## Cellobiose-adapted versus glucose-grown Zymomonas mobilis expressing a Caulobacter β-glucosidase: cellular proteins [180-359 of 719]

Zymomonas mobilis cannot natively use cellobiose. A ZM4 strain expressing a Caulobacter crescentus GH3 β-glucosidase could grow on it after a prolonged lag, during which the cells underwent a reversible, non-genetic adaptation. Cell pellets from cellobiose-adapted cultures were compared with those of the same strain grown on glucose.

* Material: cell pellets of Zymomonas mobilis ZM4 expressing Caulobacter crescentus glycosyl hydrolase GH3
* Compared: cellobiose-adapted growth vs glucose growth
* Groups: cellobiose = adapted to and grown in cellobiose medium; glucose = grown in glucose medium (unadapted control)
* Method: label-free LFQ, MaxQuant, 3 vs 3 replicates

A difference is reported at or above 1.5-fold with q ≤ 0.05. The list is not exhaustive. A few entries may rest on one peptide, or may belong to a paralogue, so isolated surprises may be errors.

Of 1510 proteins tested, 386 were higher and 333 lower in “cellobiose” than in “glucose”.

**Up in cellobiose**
* ZMO1578 (Short-chain dehydrogenase/reductase SDR) — 3.2-fold, q=3e-07
* ZMO0509 (Uncharacterized protein) — 3.2-fold, q=7e-07
* ZMO0197 (Penicillin-binding protein 1A) — 3.1-fold, q=1e-07
* ZMO0101 (NAD-dependent epimerase/dehydratase) — 3.1-fold, q=5e-07
* aat (Leucyl/phenylalanyl-tRNA--protein transferase) — 3.1-fold, q=6e-08
* ZMO1007 (Uncharacterized protein) — 3.1-fold, q=1e-08
* ZMO1694 (TonB-dependent receptor) — 3.1-fold, q=2e-08
* ZMO1780 (Antibiotic biosynthesis monooxygenase) — 3.1-fold, q=3e-07
* ZMO1424 — 3-fold, q=1e-08
* ZMO1529 (Efflux transporter, RND family, MFP subunit) — 3-fold, q=9e-09
* ZMO1655 (Antioxidant, AhpC/TSA family protein) — 3-fold, q=3e-07
* ZMO0062 (Aldo/keto reductase) — 3-fold, q=6e-09
* ZMO0179 (fructose-bisphosphate aldolase) — 3-fold, q=6e-09
* ZMO0145 (Peptidase M28) — 3-fold, q=2e-07
* ZMO1919 (Thiol-disulfide isomerase) — 3-fold, q=3e-06
* ZMO0882 (Methyl-accepting chemotaxis sensory transducer) — 3-fold, q=9e-05
* ZMO1772 (NAD(P)H quinone oxidoreductase, PIG3 family) — 3-fold, q=3e-08
* ZMOp33x016 — 3-fold, q=9e-07
* ZMO0876 (Hopanoid biosynthesis associated membrane protein HpnM) — 2.9-fold, q=2e-07
* ZMO1211 (Pyridine nucleotide-disulfide oxidoreductase dimerization region) — 2.9-fold, q=1e-08
* ZMO0801 (Secretion protein HlyD family protein) — 2.8-fold, q=3e-07
* ZMO1844 (Oxidoreductase domain protein) — 2.8-fold, q=9e-09
* ZMO1779 (Antibiotic biosynthesis monooxygenase) — 2.8-fold, q=5e-08
* gnl (Gluconolactonase) — 2.8-fold, q=7e-08
* ZMO1213 (Uncharacterized protein) — 2.8-fold, q=8e-06
* ZMO1385 (Toxic anion resistance family protein) — 2.8-fold, q=0.0001
* ZMO1732 (Alkyl hydroperoxide reductase C) — 2.8-fold, q=2e-08
* ZMO0941 (NAD-dependent epimerase/dehydratase) — 2.7-fold, q=6e-07
* ZMO0619 (Flagella basal body P-ring formation protein FlgA) — 2.7-fold, q=8e-06
* ZMO0800 (ABC transporter related protein) — 2.7-fold, q=8e-07
* ZMO1060 (Superoxide dismutase) — 2.7-fold, q=2e-07
* ZMO1989 (Methylated-DNA/protein-cysteine methyltransferase) — 2.7-fold, q=2e-08
* ZMO0068 (Sel1 domain protein repeat-containing protein) — 2.7-fold, q=1e-07
* ZMO0486 (FAS1-like dehydratase domain-containing protein) — 2.7-fold, q=9e-08
* ZMO1242 (Uncharacterized protein ZMO1242) — 2.7-fold, q=1e-08
* ZMO0905 (Periplasmic glucan biosynthesis protein MdoG) — 2.7-fold, q=2e-08
* ZMO1389 (Cytochrome c biogenesis protein transmembrane region) — 2.7-fold, q=5e-08
* ZMOp33x012 — 2.7-fold, q=2e-08
* ZMO1133 (Carbonic anhydrase) — 2.6-fold, q=2e-07
* ZMO2007 (DUF2155 domain-containing protein) — 2.6-fold, q=3e-07
* ZMO0205 (NAD-dependent epimerase/dehydratase) — 2.5-fold, q=3e-08
* ZMO0797 (Short-chain dehydrogenase/reductase SDR) — 2.5-fold, q=2e-08
* ZMO0442 (HAD-superfamily hydrolase, subfamily IA, variant 3) — 2.5-fold, q=2e-07
* ZMO0233 (SnoaL-like domain-containing protein) — 2.5-fold, q=2e-06
* ZMO1877 (Glutamine cyclotransferase) — 2.5-fold, q=1e-07
* ZMO1008 (FAD linked oxidase domain protein) — 2.5-fold, q=5e-08
* ZMO1525 (RND efflux system, outer membrane lipoprotein, NodT family) — 2.5-fold, q=3e-07
* ZMO1395 (N-formylglutamate amidohydrolase) — 2.5-fold, q=1e-05
* ZMO1556 (Glutamate--cysteine ligase) — 2.5-fold, q=5e-08
* ZMOp33x023 — 2.5-fold, q=2e-07
* ZMO1675 (Protein-disulfide isomerase-like protein) — 2.5-fold, q=3e-07
* ZMO0920 (C-type lysozyme inhibitor domain-containing protein) — 2.4-fold, q=1e-07
* ZMO0798 (RND efflux system, outer membrane lipoprotein, NodT family) — 2.4-fold, q=3e-07
* ZMOp33x018 — 2.4-fold, q=4e-06
* ZMO0311 — 2.4-fold, q=2e-08
* ZMO1387 (Two component transcriptional regulator, winged helix family) — 2.4-fold, q=1e-08
* ZMO0893 (Beta-lactamase) — 2.4-fold, q=2e-07
* ZMO0740 (CsbD family protein) — 2.4-fold, q=1e-05
* ZMO1688 (Folate-binding protein YgfZ) — 2.4-fold, q=2e-07
* ZMO1705 (Thioredoxin domain protein) — 2.4-fold, q=2e-07
* ZMO1671 (Uncharacterized protein) — 2.4-fold, q=4e-07
* ZMO1216 (histidine kinase) — 2.3-fold, q=4e-07
* ZMO0886 (DUF192 domain-containing protein) — 2.3-fold, q=2e-07
* ZMOp33x011 — 2.3-fold, q=3e-07
* ZMO1842 (FAD:protein FMN transferase) — 2.3-fold, q=3e-06
* ZMO1410 (Bacterioferritin) — 2.3-fold, q=1e-06
* ZMO1993 (Alcohol dehydrogenase GroES domain protein) — 2.3-fold, q=6e-08
* ZMO0919 (diguanylate cyclase) — 2.3-fold, q=5e-08
* ZMO0484 (Protein MgtC) — 2.3-fold, q=0.001
* ZMOp33x021 — 2.3-fold, q=6e-08
* ZMO1285 (Glucose-methanol-choline oxidoreductase) — 2.3-fold, q=3e-08
* ZMO1806 (Acetyltransferase) — 2.3-fold, q=3e-07
* phoU (Phosphate-specific transport system accessory protein PhoU homolog) — 2.3-fold, q=2e-06
* glnD (Bifunctional uridylyltransferase/uridylyl-removing enzyme) — 2.3-fold, q=6e-07
* hrcA (Heat-inducible transcription repressor HrcA) — 2.3-fold, q=7e-07
* ZMO1701 (Outer membrane lipoprotein carrier protein LolA) — 2.3-fold, q=2e-06
* ZMO0390 (Uncharacterized protein) — 2.2-fold, q=0.0007
* ZMO1130 (CinA domain protein) — 2.2-fold, q=7e-07
* ZMO1592 (Alanine racemase) — 2.2-fold, q=6e-08
* ZMO0286 (26 kDa periplasmic immunogenic protein) — 2.2-fold, q=2e-07
* ZMO1723 (Purine nucleoside phosphorylase) — 2.2-fold, q=2e-07
* ZMO0507 (Protein ZMO0507) — 2.2-fold, q=3e-06
* ZMO1609 (Uncharacterized protein) — 2.2-fold, q=2e-07
* ZMO1773 (Aldo/keto reductase) — 2.2-fold, q=8e-08
* ZMO0059 (Glycerate kinase) — 2.2-fold, q=6e-07
* ZMO1164 (Phosphate regulon transcriptional regulatory protein PhoB) — 2.2-fold, q=7e-07
* ZMOp32x008 — 2.2-fold, q=2e-06
* ZMO1086 (Glucanase) — 2.2-fold, q=2e-07
* ZMO0485 (Acyl-CoA dehydrogenase domain protein) — 2.2-fold, q=8e-08
* ZMO1591 (Phospholipid/cholesterol/gamma-HCH transport system permease protein) — 2.2-fold, q=0.0001

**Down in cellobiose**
* ZMOp32x026 — 2.4-fold, q=2e-08
* ZMO1805 (phosphoglycolate phosphatase) — 2.4-fold, q=9e-08
* aroK (Shikimate kinase) — 2.4-fold, q=1e-06
* infA (Translation initiation factor IF-1) — 2.4-fold, q=3e-08
* ZMO1117 (Glutamate synthase [NADPH] large chain) — 2.3-fold, q=1e-08
* ZMO0349 (UPF0301 protein ZMO0349) — 2.3-fold, q=6e-06
* ZMO0656 (Phosphoribosyltransferase) — 2.3-fold, q=2e-07
* ZMO0616 (MotA/TolQ/ExbB proton channel) — 2.3-fold, q=0.0001
* ZMO1963 (Citrate synthase) — 2.3-fold, q=2e-08
* ZMO1570 (Formate acetyltransferase) — 2.3-fold, q=1e-08
* ZMO1127 (tRNA-dihydrouridine synthase) — 2.3-fold, q=4e-07
* ZMO1659 — 2.3-fold, q=2e-08
* ilvD (Dihydroxy-acid dehydratase) — 2.3-fold, q=2e-08
* ZMO2017 (Capsule biosynthesis phosphatase) — 2.3-fold, q=6e-07
* hisE (Phosphoribosyl-ATP pyrophosphatase) — 2.3-fold, q=6e-06
* rpsH (Small ribosomal subunit protein uS8) — 2.2-fold, q=1e-07
* ZMO1013 (dTTP/UTP pyrophosphatase) — 2.2-fold, q=2e-07
* ZMO1520 (DUF2093 domain-containing protein) — 2.2-fold, q=7e-08
* rpmA (Large ribosomal subunit protein bL27) — 2.2-fold, q=1e-06
* rlmN (Dual-specificity RNA methyltransferase RlmN) — 2.2-fold, q=1e-07
* ZMOp32x023 — 2.2-fold, q=2e-07
* ZMO1519 — 2.2-fold, q=3e-08
* ZMO0227 — 2.2-fold, q=1e-07
* ZMO0963 (Transcriptional regulator, TetR family) — 2.2-fold, q=2e-07
* ZMO1165 (Amidophosphoribosyltransferase) — 2.2-fold, q=4e-05
* rpsO (Small ribosomal subunit protein uS15) — 2.2-fold, q=9e-07
* ZMO0613 (Flagellar basal-body rod protein FlgC) — 2.2-fold, q=0.0001
* rplB (Large ribosomal subunit protein uL2) — 2.2-fold, q=1e-06
* rpmG (Large ribosomal subunit protein bL33) — 2.2-fold, q=3e-07
* ZMOp33x003 — 2.2-fold, q=5e-05
* ZMO1619 (GatB/YqeY domain-containing protein) — 2.2-fold, q=0.0001
* ZMO0809 (UPF0235 protein ZMO0809) — 2.1-fold, q=1e-05
* ZMO0605 (Flagellar hook-associated protein 1) — 2.1-fold, q=4e-07
* rplK (Large ribosomal subunit protein uL11) — 2.1-fold, q=2e-07
* rpsF (Small ribosomal subunit protein bS6) — 2.1-fold, q=1e-07
* ZMO1027 (Anaerobic ribonucleoside-triphosphate reductase activating protein) — 2.1-fold, q=8e-06
* ZMO0776 (Methyltransferase type 12) — 2.1-fold, q=3e-07
* ZMO1702 (DNA translocase FtsK) — 2.1-fold, q=3e-07
* rpsB (Small ribosomal subunit protein uS2) — 2.1-fold, q=2e-08
* ZMO1554 (Ribosomal RNA small subunit methyltransferase E) — 2.1-fold, q=2e-06
* ZMO0756 (TPR repeat-containing protein) — 2.1-fold, q=1e-07
* ZMO1326 (PTS system fructose subfamily IIA component) — 2.1-fold, q=0.0007
* ZMOp36x025 — 2.1-fold, q=4e-07
* ZMO1420 — 2.1-fold, q=4e-07
* rpsP (Small ribosomal subunit protein bS16) — 2.1-fold, q=1e-07
* rpmI (Large ribosomal subunit protein bL35) — 2.1-fold, q=4e-07
* purQ (Phosphoribosylformylglycinamidine synthase subunit PurQ) — 2.1-fold, q=1e-06
* ZMO0865 (Replicative DNA helicase) — 2.1-fold, q=5e-07
* ZMOp39x027 — 2.1-fold, q=0.0004
* rplE (Large ribosomal subunit protein uL5) — 2.1-fold, q=7e-07
* ZMO0116 (Transcriptional regulator, BadM/Rrf2 family) — 2.1-fold, q=5e-05
* ZMO0973 (Hopanoid biosynthesis associated radical SAM protein HpnJ) — 2.1-fold, q=6e-08
* ZMO1321 — 2.1-fold, q=1e-07
* ZMO1268 (DNA-binding MarR family transcriptional regulator) — 2-fold, q=0.002
* ZMO0752 (Histidine phosphotransferase ChpT C-terminal domain-containing protein) — 2-fold, q=4e-07
* ZMOp39x004 — 2-fold, q=2e-05
* ZMOp32x004 — 2-fold, q=1e-05
* ZMO0855 (Polyprenyl synthetase) — 2-fold, q=7e-07
* rpsQ (Small ribosomal subunit protein uS17) — 2-fold, q=0.0006
* ZMO1471 — 2-fold, q=2e-07
* rpmE (Large ribosomal subunit protein bL31) — 2-fold, q=1e-07
* recR (Recombination protein RecR) — 2-fold, q=4e-05
* ZMO0011 (RiboL-PSP-HEPN domain-containing protein) — 2-fold, q=6e-06
* hisF (Imidazole glycerol phosphate synthase subunit HisF) — 2-fold, q=1e-06
* ZMO1932 (Uncharacterized protein) — 2-fold, q=4e-06
* ZMO1116 (Glutamate synthase, small subunit) — 2-fold, q=4e-07
* efp (Elongation factor P) — 2-fold, q=2e-06
* ZMO0060 (Uncharacterized protein) — 2-fold, q=6e-06
* ZMO1107 (Transcriptional regulator, AsnC family) — 2-fold, q=5e-07
* clpS (ATP-dependent Clp protease adapter protein ClpS) — 2-fold, q=4e-06
* def (Peptide deformylase) — 2-fold, q=2e-05
* leuB (3-isopropylmalate dehydrogenase) — 2-fold, q=2e-08
* ZMO1766 (Mg2 transporter protein CorA family protein) — 2-fold, q=3e-06
* ZMO1647 (2-amino-4-hydroxy-6-hydroxymethyldihydropteridine pyrophosphokinase) — 2-fold, q=0.0002
* shc (Squalene--hopene cyclase) — 2-fold, q=2e-06
* ZMO1057 (GCN5-related N-acetyltransferase) — 2-fold, q=7e-07
* ZMO1466 (Alpha/beta hydrolase fold protein) — 1.9-fold, q=6e-06
* rplO (Large ribosomal subunit protein uL15) — 1.9-fold, q=9e-08
* ZMO2004 — 1.9-fold, q=5e-08
* ZMO0884 — 1.9-fold, q=5e-06
* rplN (Large ribosomal subunit protein uL14) — 1.9-fold, q=2e-07
* ZMO1345 (Aminopeptidase N) — 1.9-fold, q=2e-07
* ZMO2002 — 1.9-fold, q=9e-08
* ZMO1679 (AMP nucleosidase) — 1.9-fold, q=3e-05
* ZMO1462 (Thiamine pyrimidine synthase) — 1.9-fold, q=0.0003
* ZMO1695 (ErfK/YbiS/YcfS/YnhG family protein) — 1.9-fold, q=0.002
* ZMO1451 (Purine nucleoside permease) — 1.9-fold, q=7e-06
* ZMO0563 (chorismate mutase) — 1.9-fold, q=5e-06
* tilS (tRNA(Ile)-lysidine synthase) — 1.9-fold, q=2e-06
* rplX (Large ribosomal subunit protein uL24) — 1.9-fold, q=1e-07